## Chlorocebus sabaeus CEP170 (Centrosomal protein 170)

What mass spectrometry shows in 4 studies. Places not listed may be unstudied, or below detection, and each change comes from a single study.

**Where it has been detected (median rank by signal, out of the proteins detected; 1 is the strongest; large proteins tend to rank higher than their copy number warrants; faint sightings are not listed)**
• Vero E6 cells: #540 of 5100 (2 studies, 170 to 900)
• Vero E6 cells (Chlorocebus sabaeus with Severe acute respiratory syndrome coronavirus 2): #710 of 4400 (3 studies, 210 to 2000)
• COS-7 cells: #2900 of 7900 (1 study)